YOR111W dTTP/UTP pyrophosphatase, Saccharomyces cerevisiae [Q99210]

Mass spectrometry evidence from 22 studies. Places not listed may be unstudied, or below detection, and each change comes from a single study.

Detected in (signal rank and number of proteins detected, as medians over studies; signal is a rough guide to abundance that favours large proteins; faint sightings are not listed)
- cultured cells | no. 2300 of 3700 (21 studies, middle half 1300 to 2600)

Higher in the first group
- clarified lysate of Saccharomyces cerevisiae BY4742 cells from log-phase culture; desiccated and rehydrated soluble fraction vs total lysate: 2.1x (n=3)
- Saccharomyces cerevisiae cells; ethanol vs glucose as carbon source, wild type: 1.8x (n=4)
- haploid Saccharomyces cerevisiae cells grown in SCD medium; prior heat shock vs no heat shock, 20 h glucose starvation: 1.8x (n=4)

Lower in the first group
- Saccharomyces cerevisiae BY4741 rrp6 deletion cells vs Saccharomyces cerevisiae BY4741 wild-type cells; rrp6 deletion vs wild type, both naive: 1.5x (n=4)